Title: Homo sapiens LRFN2 Leucine-rich repeat and fibronectin type-III domain-containing protein 2

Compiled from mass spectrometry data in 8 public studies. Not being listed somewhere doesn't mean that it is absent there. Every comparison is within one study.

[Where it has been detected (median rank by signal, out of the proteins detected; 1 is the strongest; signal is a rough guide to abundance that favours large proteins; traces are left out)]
  prefrontal cortex  no. 4100 of 8500 (1 study)

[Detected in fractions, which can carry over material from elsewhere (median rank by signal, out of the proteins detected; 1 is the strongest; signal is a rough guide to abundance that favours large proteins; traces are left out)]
  REH cells, cell surface  no. 480 of 2300 (1 study)
  angular gyrus, sarkosyl-insoluble fraction  no. 2100 of 7500 (1 study)

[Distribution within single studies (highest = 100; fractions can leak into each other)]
  REH cells cell surface 100, BEL-1 cells cell surface 5, KOPN-8 cells cell surface 4, TOM-1 cells cell surface 4, down to RS4;11 cells cell surface 3
  COG-LL-402h cells 100, Kasumi-2 cells 84, REH cells 81, COG-LL-355h cells 79, down to DND-41 cells 14

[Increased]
  cortical organoids (IDMA medium) vs undifferentiated iPSCs, in 10-week cortical organoids differentiated from human induced pluripotent stem cells vs human induced pluripotent stem cells (UCLiOO017-A-1 line): quantified only in IDMA organoid (n=3)
  Ngn2-induced neurons (18 days) vs hiPSCs, in human hiPSC-derived Ngn2-induced neurons vs human hiPSCs: 5.6× (n=2)

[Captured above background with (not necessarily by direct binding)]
  nanoparticle set B enrichment vs no nanoparticles, in human cerebrospinal fluid peptides in the flow-through of mixed-mode anion exchange glycopeptide enrichment: quantified only in Nanoparticle B (n=2)

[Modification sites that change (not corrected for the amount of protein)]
  S662 phosphorylation (Q9ULH4): 10% serum (10 min) vs untreated, in human BT-474 cells: 5× lower (n=4)